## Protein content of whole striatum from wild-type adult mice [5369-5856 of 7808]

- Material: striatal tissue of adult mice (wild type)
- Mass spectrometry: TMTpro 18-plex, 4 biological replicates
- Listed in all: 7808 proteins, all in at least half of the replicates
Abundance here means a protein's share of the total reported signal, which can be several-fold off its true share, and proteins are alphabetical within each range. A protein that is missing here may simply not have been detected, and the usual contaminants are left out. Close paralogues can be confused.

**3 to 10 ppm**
2410002F23Rik; 2610005L07Rik; 4932438A13Rik; Aatk; Abca1; Abca3; Abcb10; Abcg1; Acad11.
Acvr1c; Adi1; Adnp; Aff4; Agbl4; Agt; Akap6; Akap8; Amacr.
Ankrd13a; Ankrd46; Ankrd50; Antxr1; Aprt; Aqr; Arc; Arhgap45; Arid1a.
Arsg; Atf1; Atxn3; Bag2; Bcl7a; Bicd1; Bmpr1a; Bok; Borcs5.
Brd3; Brd4; C4a; Ca11; Cacna1i; Capn7; Cblb; Cbln4; Ccdc163.
Cd55; Cd63; Cdc42bpg; Cdc42ep1; Cdh9; Cdk12; Cdr2l; Cerk; Cetn1.
Chrm3; Ciao3; Clcn7; Clec12a; Cln5; Clock; Clptm1l; Cmip; Cnot10.
CNR; CNR7; Cntnap3; Coa3; Cobl; Cobll1; Commd1; Commd10; Commd5.
Coq5; Cpt1b; Crppa; Csf1r; Csmd3; Cstf3; Ctu2; Cyp4x1; Dab1.
Ddx23; Decr2; Def6; Dennd6a; Desi1; Dffa; Dido1; Dnajc12; Dnajc27.
Dnajc30; Dock11; Dop1b; Dph1; Dr1; Drap1; Dtx3; Dus3l; Dusp28.
Dut; Dzip1; Ece1; Eeig1; Eeig2; Efnb2; Egfr; Eif1; Eif6.
Elapor1; Elp6; Emc4; Eml5; Enpp1; Enpp2; Entpd3; Eogt; Epg5.
Exd2; Fads1; Fam110b; Fam168a; Fastkd2; Faxc; Fbxl15; Fbxo42; Fchsd2.
Fkbp9; Fndc3a; Fnta; Foxk1; Frs2; Fuom; Fxn; Fyco1; Gab2.
Gale; Galns; Ganc; Garem1; Gba1; Gbp6; Gdpgp1; Gemin4; Glcci1.
Gm2a; Gm49337; Gm49368; Gns; Gpat4; Gpld1; Gramd1a; Grid2; Grik1.
Gstt1; Gtf2a2; HC; Hcls1; Hdac4; Hdhd5; Heatr4; Heatr5a; Herc2.
Hexa; Hhatl; Hs1bp3; Hspa14; Hspb8; Htr1b; Ift22; Ift74; Igf1r.
Igf2r; Igfbp4; Il33; Inpp4b; Inpp5k; Inppl1; Insr; Insrr; Ipo13.
Iqgap2; Irf2bpl; Irf3; Itfg2; Itga3; Itgb5; Itih5; Itpk1; Ivns1abp.
Jak1; Jph4; Kank2; Kank4; Kbtbd3; Kcnc3; Kcne1l; Kcnh5; Kcnip1.
Kcnj16; Kcnn1; Kcnt1; Kcnt2; Kiaa0319l; Klhl24; Klhl3; L3mbtl3; Lama4.
Lamb2; Lamtor1; Large1; Larp4b; Larp6; Ldah; Lifr; Lipe; Lmcd1.
Lpcat2; Lrfn1; Lrrc49; Lyplal1; Lyrm1; Lzts2; Man2a2; Man2b1; Map3k4.
Map3k7; Mapk8ip2; Marchf8; Mars2; Mcoln1; Mcur1; Memo1; Methig1; Mfsd6.
Mgst1; Mical1; Miga2; Mipol1; Mmp17; Mob3a; Mpdu1; Mpv17; Mpv17l.
Mrpl10; Mrpl18; Mrpl19; Mrpl22; Mrpl46; Mrpl51; Mrps16; Mrps18b; Mrps7.
Msi1; Mtcl1; Mtmr10; Mtmr3; Mtpap; Mtr; Mtus2; Mul1; Mvd.
Mvk; Mybbp1a; Myo9a; N4bp1; Ndfip1; Nek7; Nek9; Nenf; Neto2.
Neurl4; Nfia; Nfix; Nfkbib; Nid1; Nipal3; Nme7; Nmnat3; Nphp1.
Nrsn1; Ntmt1; Ntng2; Nubp1; Nudt19; Nup107; Nup160; Nup50; Nup62.
Nup85; Nxf1; Nyap1; Nyap2; Orm1; Otulin; Otulinl; Pag1; Pank2.
Parg; Parl; Parn; Pars2; Pcdh19; Pcdha11; Pcdha12; Pcdha4; Pcdhga6.
Pcdhga7; Pcdhga8; Pcf11; Pde8a; Pdlim2; Pecam1; Pex5; Pggt1b; Phf14.
Phkg2; Pi4kb; Pla2g15; Plch1; Plekho2; Plpp6; Plrg1; Plscr3; Pofut2.
Polr2c; Pomk; Ppm1l; Ppox; Ppp1r37; Prkcz; Prmt9; Prp4k; Prrc2b.
Psme3; Psme4; Ptar1; Ptk7; Ptpn12; Ptpn2; Ptpn3; Ptprg; Pwp1.
Rab26; Rab28; Rab3il1; Rabac1; Ranbp10; Rapgef3; Rbck1; Rbm4; Rbms1.
Rela; Rell1; Rictor; Riox1; Rlbp1; Rmnd5a; Rnf11; Rnf126; Rnf167.
Rnps1; Rsrc2; Rtn4r; Rtn4rl1; Rtn4rl2; Rusf1; Rwdd2a; Rybp; S100a6.
Scpep1; Sdf4; Selenot; Sema6a; Senp7; Senp8; Serpinb8; Serpini1; Sf3b5.
Sgpp1; Sh2d3c; Sh3bp4; Sharpin; Shd; Sike1; Slc10a4; Slc11a2; Slc15a2.
Slc18a3; Slc25a35; Slc25a40; Slc25a44; Slc26a6; Slc30a7; Slc35d3; Slc37a4; Slc38a2.
Slc7a2; Slc7a3; Slc7a4; Slco3a1; Slitrk4; Smad1; Smad5; Smarcd1; Smg1.
Sorbs3; Sorcs1; Sorcs3; Spag7; Spata2; Spcs3; Stard7; Stk3; Stom.
Stx18; Sumo1; Sun1; Susd5; Sytl5; Tacr1; Tango2; Tatdn1; Tbc1d4.
Tbc1d7; Tcaf1; Tdrp; Tfcp2; Tgfbrap1; Tgoln1; Thnsl2; Thoc5; Tinagl1.
Tle1; Tmem121b; Tmem147; Tmem160; Tmem177; Tmem186; Tmem223; Tmem245; Tmem63c.
Tmem70; Tmtc3; Tmub1; Tnfaip8l3; Tnip1; Tns2; Togaram1; Tpgs1; Trmt10c.
Trmt112; Trmt5; Trpv6; Ttc27; Txlnb; Ube2e2; Ube2g2; Ubl7; Ubr2.
Ubr5; Ulk2; Unc5c; Uros; Usp20; Usp33; Usp39; Vangl2; Vasp.
Vezt; Wdr45; Wdr5; Wdr59; Wdr81; Wdtc1; Xrn2; Xxylt1; Ythdc1.
Ythdc2; Zbtb8os; Zfp180; Zfp326; Zfp532; Zfpl1; Zfyve21; Znf385a; Znf521.
Znf598; Znrd2.